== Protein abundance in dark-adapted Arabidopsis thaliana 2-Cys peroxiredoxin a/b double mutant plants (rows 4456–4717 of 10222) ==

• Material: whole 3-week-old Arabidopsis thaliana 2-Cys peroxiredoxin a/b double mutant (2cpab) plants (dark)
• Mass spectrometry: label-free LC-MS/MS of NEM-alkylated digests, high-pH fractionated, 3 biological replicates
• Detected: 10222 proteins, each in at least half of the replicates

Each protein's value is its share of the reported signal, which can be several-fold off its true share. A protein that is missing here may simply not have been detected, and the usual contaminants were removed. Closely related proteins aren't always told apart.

• GSL10 1,3-beta-glucan synthase | 20 ppm
• At5g22620 Probable 2-carboxy-D-arabinitol-1-phosphatase | 20 ppm
• PRA1B1 PRA1 family protein B1 | 20 ppm
• DRM1 Dormancy-associated protein 1 | 20 ppm
• CTF2B FAD/NAD(P)-binding oxidoreductase family protein | 20 ppm
• HIR4 Hypersensitive-induced response protein 4 | 20 ppm
• RABA1C Ras-related protein RABA1c | 20 ppm
• RBM25 Splicing factor PWI domain-containing protein / RNA recognition motif (RRM)-containing protein | 20 ppm
• At3g19508 LYR motif-containing protein At3g19508 | 20 ppm
• TOPTELOMERE.1 AT5G01010 protein | 20 ppm
• RABA1D Ras-related protein RABA1d | 20 ppm
• UPF2 Regulator of nonsense transcripts UPF2 | 20 ppm
• At4g27900 CCT motif family protein | 20 ppm
• UAH Ureidoglycolate hydrolase | 20 ppm
• FPP4 Filament-like plant protein 4 | 20 ppm
• At4g13730 Ypt/Rab-GAP domain of gyp1p superfamily protein | 20 ppm
• FLZ6 FCS-Like Zinc finger 6 | 20 ppm
• AT3G13410 2-C-methyl-D-erythritol 4-phosphate cytidylyltransferase | 20 ppm
• AT3G18940 Proteasome assembly chaperone 2 | 20 ppm
• At3g16190 Probable inactive nicotinamidase At3g16190 | 20 ppm
• UGT85A1 UDP-glycosyltransferase 85A1 | 20 ppm
• MSR2 Protein MANNAN SYNTHESIS-RELATED 2 | 20 ppm
• At1g50180 Putative disease resistance protein At1g50180 | 20 ppm
• RH14 DEAD-box ATP-dependent RNA helicase 14 | 20 ppm
• At1g71780 WD repeat protein | 20 ppm
• At1g76020 Thioredoxin superfamily protein | 20 ppm
• FTSH10 ATP-dependent zinc metalloprotease FTSH 10, mitochondrial | 20 ppm
• CYS3 Cysteine proteinase inhibitor 3 | 20 ppm
• TRZ2 tRNase Z TRZ2, chloroplastic | 20 ppm
• TATA Sec-independent protein translocase protein TATA, chloroplastic | 20 ppm
• SSL9 Protein STRICTOSIDINE SYNTHASE-LIKE 9 | 20 ppm
• PEARLI4 Phospholipase-like protein (PEARLI 4) family protein | 20 ppm
• PCMP-H38 Pentatricopeptide repeat-containing protein At5g48910 | 20 ppm
• FAR6 Fatty acyl-CoA reductase 6, chloroplastic | 20 ppm
• At5g22120 At5g22100 | 20 ppm
• At3g58470 Protein-lysine N-methyltransferase At3g58470 | 20 ppm
• At2g04690 Pyridoxamine 5'-phosphate oxidase family protein | 20 ppm
• HGL1 Heteroglycan glucosidase 1 | 20 ppm
• SPH1 S-protein homolog 1 | 20 ppm
• RSZ21 Serine/arginine-rich splicing factor RSZ21 | 20 ppm
• VAMP713 Vesicle-associated membrane protein 713 | 20 ppm
• GSTF12 Glutathione S-transferase F12 | 20 ppm
• At4g38150 Pentatricopeptide repeat-containing protein At4g38150 | 20 ppm
• NRPB5A DNA-directed RNA polymerases II and IV subunit 5A | 20 ppm
• At4g26965 NADH dehydrogenase [ubiquinone] 1 alpha subcomplex subunit 12 | 20 ppm
• CSN5A COP9 signalosome complex subunit 5a | 20 ppm
• At5g15750 Alpha-L RNA-binding motif/Ribosomal protein S4 family protein | 20 ppm
• SWC4 SWR1-complex protein 4 | 20 ppm
• EMB2785 Elongation factor family protein | 20 ppm
• T17J13.160 Endonuclease or glycosyl hydrolase | 20 ppm
• At5g55050 GDSL esterase/lipase At5g55050 | 20 ppm
• At5g67220 tRNA-dihydrouridine(16/17) synthase [NAD(P)(+)] | 20 ppm
• UGT71B2 UDP-glycosyltransferase 71B2 | 20 ppm
• PAT1 Protein PAT1 homolog | 20 ppm
• At3g24080 KRR1 family protein | 20 ppm
• SS2 Starch synthase 2, chloroplastic/amyloplastic | 20 ppm
• F17A17.6 thiohydroximate-O-sulfate sulfate/sulfur-lyase (nitrile-forming) | 20 ppm
• MAC3A Pre-mRNA-processing factor 19 | 20 ppm
• At5g38060 Carboxypeptidase | 20 ppm
• MMN10.21 K-stimulated pyrophosphate-energized sodium pump protein | 20 ppm
• At2g23200 Probable receptor-like protein kinase At2g23200 | 20 ppm
• At4g33500 Probable protein phosphatase 2C 62 | 20 ppm
• UXS5 UDP-glucuronic acid decarboxylase 5 | 20 ppm
• At2g30000 PHD finger-like domain-containing protein 5A | 20 ppm
• CALS10 Callose synthase 10 | 20 ppm
• PUX2 Plant UBX domain-containing protein 2 | 20 ppm
• NOC3 Nucleolar complex-associated protein 3 | 20 ppm
• U2AF35B Splicing factor U2af small subunit B | 20 ppm
• MNC6.19 ABC transporter A family protein | 20 ppm
• At4g34290 SWIB/MDM2 domain superfamily protein | 20 ppm
• NUGWD1 At5g11240 | 20 ppm
• AT2G19780 Leucine-rich repeat (LRR) family protein | 20 ppm
• PUX3 Plant UBX domain-containing protein 3 | 20 ppm
• At3g12640 RNA binding (RRM/RBD/RNP motifs) family protein | 20 ppm
• NHO1 glycerol kinase | 20 ppm
• At2g18330 AAA-type ATPase family protein | 20 ppm
• HCC1 Protein SCO1 homolog 1, mitochondrial | 20 ppm
• UGT86A2 UDP-glycosyltransferase 86A2 | 20 ppm
• EULS3 Ricin B-like lectin EULS3 | 20 ppm
• B'ETA Serine/threonine protein phosphatase 2A 59 kDa regulatory subunit B' eta isoform | 20 ppm
• BGLU42 Beta-glucosidase 42 | 20 ppm
• MRO11.21 Remorin family protein | 20 ppm
• RANGAP1 RAN GTPase-activating protein 1 | 20 ppm
• AT3G03060 P-loop containing nucleoside triphosphate hydrolases superfamily protein | 20 ppm
• At1g53800 AT1G53800 protein | 20 ppm
• WLIN2A LIM domain-containing protein WLIM2a | 20 ppm
• At4g29260 Acid phosphatase-like protein | 20 ppm
• UMK1 Probable UMP-CMP kinase 1 | 20 ppm
• RBP47B' Polyadenylate-binding protein RBP47B' | 20 ppm
• GAUT4 Probable galacturonosyltransferase 4 | 20 ppm
• VPS60-1 Vacuolar protein sorting-associated protein 60.1 | 20 ppm
• At5g07360 Amidase family protein | 20 ppm
• FLOT1 Flotillin-like protein 1 | 20 ppm
• XTH6 Probable xyloglucan endotransglucosylase/hydrolase protein 6 | 20 ppm
• At3g60810 DUF1499 family protein | 20 ppm
• KINB1 SNF1-related protein kinase regulatory subunit beta-1 | 20 ppm
• LPP3 Lipid phosphate phosphatase 3 | 20 ppm
• At3g24420 Alpha/beta-Hydrolases superfamily protein | 20 ppm
• PIRL6 Plant intracellular Ras-group-related LRR protein 6 | 20 ppm
• MTI20.21 26S proteasome regulatory subunit | 20 ppm
• TOR1 Microtubule-associated protein TORTIFOLIA1 | 20 ppm
• At1g55840 At1g55840/F14J16_2 | 20 ppm
• PER50 Peroxidase 50 | 20 ppm
• PGRL1B PGR5-like protein 1B, chloroplastic | 20 ppm
• KAC2 Kinesin like protein for actin based chloroplast movement 2 | 20 ppm
• MRH10.11 At5g44000 | 20 ppm
• FEY Dehydrogenase/reductase SDR family member FEY | 20 ppm
• F22D16.19 F22D16.19 protein | 20 ppm
• FTSH9 ATP-dependent zinc metalloprotease FTSH 9, chloroplastic | 20 ppm
• GLP10 Germin-like protein subfamily 2 member 4 | 20 ppm
• XTH18 Probable xyloglucan endotransglucosylase/hydrolase protein 18 | 20 ppm
• PER22 Peroxidase 22 | 20 ppm
• UGT71C4 Flavonol 3-O-glucosyltransferase UGT71C4 | 20 ppm
• AT5G21060 Homoserine dehydrogenase | 20 ppm
• RDL2 Probable cysteine protease RDL2 | 20 ppm
• At5g45020 AT5g45020/K21C13_21 | 19 ppm
• JAL5 Jacalin-related lectin 5 | 19 ppm
• At1g44770 Elongation factor | 19 ppm
• At4g20330 Transcription initiation factor IIE subunit beta | 19 ppm
• RPP8 Disease resistance protein RPP8 | 19 ppm
• AT3G15180 ARM repeat superfamily protein | 19 ppm
• AGO1 Protein argonaute 1 | 19 ppm
• At1g45688 Transmembrane protein | 19 ppm
• At5g18500 Probable receptor-like protein kinase At5g18500 | 19 ppm
• HRD3A ERAD-associated E3 ubiquitin-protein ligase component HRD3A | 19 ppm
• MS3 5-methyltetrahydropteroyltriglutamate--homocysteine methyltransferase 3, chloroplastic | 19 ppm
• At5g50170 C2 and GRAM domain-containing protein At5g50170 | 19 ppm
• At2g30660 Probable 3-hydroxyisobutyryl-CoA hydrolase 3 | 19 ppm
• KPHMT1 3-methyl-2-oxobutanoate hydroxymethyltransferase 1, mitochondrial | 19 ppm
• LPR2 Multicopper oxidase LPR2 | 19 ppm
• AMT1-1 Ammonium transporter 1 member 1 | 19 ppm
• At1g22060 Sporulation-specific protein | 19 ppm
• At1g48170 Proteasome assembly chaperone | 19 ppm
• SRF6 Protein STRUBBELIG-RECEPTOR FAMILY 6 | 19 ppm
• At1g60990 Putative transferase At1g60990, chloroplastic | 19 ppm
• At2g46140 Desiccation-related protein At2g46140 | 19 ppm
• At2g03780 Translin family protein | 19 ppm
• PCBER1 Phenylcoumaran benzylic ether reductase 1 | 19 ppm
• At3g01520 Universal stress protein A-like protein | 19 ppm
• TBL16 Protein trichome birefringence-like 16 | 19 ppm
• RBP47B Polyadenylate-binding protein RBP47B | 19 ppm
• F28J15.5 DNA binding protein | 19 ppm
• At3g28520 AAA-ATPase At3g28520 | 19 ppm
• At4g32285 Probable clathrin assembly protein At4g32285 | 19 ppm
• At3g01810 EEIG1/EHBP1 protein amino-terminal domain protein | 19 ppm
• GAUT9 Probable galacturonosyltransferase 9 | 19 ppm
• ATG8C Autophagy-related protein | 19 ppm
• F17A17.1 Putative ribulose-1,5-bisphosphate carboxylase/oxygenase small subunit N-methyltransferase I | 19 ppm
• SARD4 Protein SAR DEFICIENT 4 | 19 ppm
• At2g05790 glucan endo-1,3-beta-D-glucosidase | 19 ppm
• CYP81D8 Cytochrome P450, family 81, subfamily D, polypeptide 8 | 19 ppm
• APUM6 Pumilio homolog 6, chloroplastic | 19 ppm
• AATP1 ADP,ATP carrier protein 1, chloroplastic | 19 ppm
• PGR3 Pentatricopeptide repeat-containing protein At4g31850, chloroplastic | 19 ppm
• At2g31490 AT2G31490 protein | 19 ppm
• ANU7 Embryo defective 2737 | 19 ppm
• At2g44790 Uclacyanin-2 | 19 ppm
• At5g05210 Surfeit locus protein 6 | 19 ppm
• SWEETIE Protein SWEETIE | 19 ppm
• RPN8B 26S proteasome non-ATPase regulatory subunit 7 homolog B | 19 ppm
• RGI3 LRR receptor-like serine/threonine-protein kinase RGI3 | 19 ppm
• CML40 Probable calcium-binding protein CML40 | 19 ppm
• EXLA1 Expansin-like A1 | 19 ppm
• KEG RING-type E3 ubiquitin transferase | 19 ppm
• At2g47010 At2g47010/F14M4.16 | 19 ppm
• NEDD1 Protein NEDD1 | 19 ppm
• At2g44230 At2g44230/F4I1.4 | 19 ppm
• AT3G52170 DNA binding protein | 19 ppm
• At4g32900 aminoacyl-tRNA hydrolase | 19 ppm
• At5g22100 Probable RNA 3'-terminal phosphate cyclase-like protein | 19 ppm
• TIP41L TIP41-like protein | 19 ppm
• ABCG7 ABC-2 type transporter family protein | 19 ppm
• CATHB2 Cathepsin B-like protease 2 | 19 ppm
• At1g53430 Probable LRR receptor-like serine/threonine-protein kinase At1g53430 | 19 ppm
• RMD5 Protein RMD5 homolog | 19 ppm
• At5g14450 GDSL esterase/lipase At5g14450 | 19 ppm
• At3g29760 Haloacid dehalogenase-like hydrolase (HAD) superfamily protein | 19 ppm
• CTPA2 Carboxyl-terminal-processing peptidase 2, chloroplastic | 19 ppm
• REM19 B3 domain-containing protein REM19 | 19 ppm
• ENAP1 Trihelix transcription factor ENAP1 | 19 ppm
• NSI GCN5-related N-acetyltransferase 2, chloroplastic | 19 ppm
• MUB3 Membrane-anchored ubiquitin-fold protein 3 | 19 ppm
• At1g26460 Pentatricopeptide repeat-containing protein At1g26460, mitochondrial | 19 ppm
• COG1 Conserved oligomeric Golgi complex subunit 1 | 19 ppm
• BPG2 GTP-binding protein BRASSINAZOLE INSENSITIVE PALE GREEN 2, chloroplastic | 19 ppm
• DJ1E DJ-1 protein homolog E | 19 ppm
• CRK16 Putative cysteine-rich receptor-like protein kinase 16 | 19 ppm
• OEP80 Outer envelope protein 80, chloroplastic | 19 ppm
• COG7 Conserved oligomeric Golgi complex subunit 7 | 19 ppm
• At3g03460 Mediator of RNA polymerase II transcription subunit-like protein | 19 ppm
• At1g52590 DCC family protein At1g52590, chloroplastic | 19 ppm
• IRK Probable LRR receptor-like serine/threonine-protein kinase IRK | 19 ppm
• SH3P2 SH3 domain-containing protein 2 | 19 ppm
• At3g13180 NOL1/NOP2/sun family protein / antitermination NusB domain-containing protein | 19 ppm
• PAE12 Pectin acetylesterase 12 | 19 ppm
• LOX6 Lipoxygenase 6, chloroplastic | 19 ppm
• MXF12.90 Acyltransferase-like protein | 19 ppm
• XTH32 Probable xyloglucan endotransglucosylase/hydrolase protein 32 | 19 ppm
• IPK2b Inositol polyphosphate multikinase beta | 19 ppm
• ASIL2 Trihelix transcription factor ASIL2 | 19 ppm
• EHD1 EH domain-containing protein 1 | 19 ppm
• ECI2 Enoyl-CoA delta isomerase 2, peroxisomal | 19 ppm
• ARAC6 Rac-like GTP-binding protein ARAC6 | 19 ppm
• At2g40240 Pentatricopeptide repeat-containing protein At2g40240, mitochondrial | 19 ppm
• SAE1B-1 SUMO-activating enzyme subunit 1B-1 | 19 ppm
• CPSF30 30-kDa cleavage and polyadenylation specificity factor 30 | 19 ppm
• PPX1 Serine/threonine-protein phosphatase PP-X isozyme 1 | 19 ppm
• PUX9 Plant UBX domain-containing protein 9 | 19 ppm
• VHA-E3 V-type proton ATPase subunit E3 | 19 ppm
• At3g17800 UV-B-induced protein At3g17800, chloroplastic | 19 ppm
• SEC24A Protein transport protein SEC24 A | 19 ppm
• FOLB1 Dihydroneopterin aldolase 1 | 19 ppm
• YKT62 VAMP-like protein YKT62 | 19 ppm
• At1g48090 Calcium-dependent lipid-binding family protein | 19 ppm
• SCPL9 Serine carboxypeptidase-like 9 | 19 ppm
• GTE4 Transcription factor GTE4 | 19 ppm
• At2g07655 Uncharacterized protein | 19 ppm
• FYPP1 Phytochrome-associated serine/threonine-protein phosphatase 1 | 19 ppm
• At5g35400 tRNA pseudouridine synthase | 19 ppm
• At2g19550 Alpha/beta-Hydrolases superfamily protein | 19 ppm
• AT5G13260 Myosin | 19 ppm
• RAF28 Protein kinase superfamily protein | 19 ppm
• SCPL48 Serine carboxypeptidase-like 48 | 19 ppm
• At5g67290 FAD-dependent oxidoreductase family protein | 19 ppm
• KAT1 3-ketoacyl-CoA thiolase 1, peroxisomal | 19 ppm
• MCD1 Protein MULTIPLE CHLOROPLAST DIVISION SITE 1 | 19 ppm
• AtRPAC14 DNA-directed RNA polymerase 14 kDa subunit (AtRPAC14) | 19 ppm
• AHA11 ATPase 11, plasma membrane-type | 19 ppm
• At1g33780 Electron transporter, putative (DUF179) | 19 ppm
• At1g67360 REF/SRPP-like protein At1g67360 | 19 ppm
• C7A10.270 UDP-N-acetylmuramoyl-L-alanyl-D-glutamate-2, 6-diaminopimelate ligase | 19 ppm
• TUBB8 Tubulin beta-8 chain | 19 ppm
• At3g23620 Ribosome production factor 2 homolog | 19 ppm
• MLP3.20 3'-5'-exoribonuclease family protein | 18 ppm
• AUG5 AUGMIN subunit 5 | 18 ppm
• NAF1 H/ACA ribonucleoprotein complex non-core subunit NAF1 | 18 ppm
• ATG3 Autophagy-related protein 3 | 18 ppm
• CRWN3 Protein CROWDED NUCLEI 3 | 18 ppm
• At5g07830 Heparanase-like protein 1 | 18 ppm
• LCAT1 Lecithin-cholesterol acyltransferase-like 1 | 18 ppm
• PMAT1 Phenolic glucoside malonyltransferase 1 | 18 ppm
• CYP71B6 Cytochrome P450 71B6 | 18 ppm
• At1g71070 At1g71070/F23N20_6 | 18 ppm
• TMK1 Receptor protein kinase TMK1 | 18 ppm
• ATNPC1-2 Patched family protein | 18 ppm
• TRAPPC12 Tetratricopeptide repeat (TPR)-like superfamily protein | 18 ppm
• MXC20.12 AT hook motif-containing protein | 18 ppm
• CHC1 Clathrin heavy chain 1 | 18 ppm
• At1g48570 T1N15.19 | 18 ppm
• At4g32590 2Fe-2S ferredoxin-like superfamily protein | 18 ppm
• At4g27380 AT4g27380/M4I22_190 | 18 ppm
• NPU ATP-dependent helicase/deoxyribonuclease subunit B | 18 ppm
• OFUT15 O-fucosyltransferase 15 | 18 ppm
• KU80 ATP-dependent DNA helicase 2 subunit KU80 | 18 ppm
• RER1C Protein RER1C | 18 ppm
• FMOGS-OX3 Flavin-containing monooxygenase FMO GS-OX3 | 18 ppm
• FCLY Farnesylcysteine lyase | 18 ppm
• At3g01380 GPI ethanolamine phosphate transferase 1 | 18 ppm
• BON2 Protein BONZAI 2 | 18 ppm
• TOC132 Translocase of chloroplast 132, chloroplastic | 18 ppm
• At1g65110 Ubiquitin carboxyl-terminal hydrolase-related protein | 18 ppm
• MEE4 NADH dehydrogenase [ubiquinone] 1 alpha subcomplex subunit 13-A | 18 ppm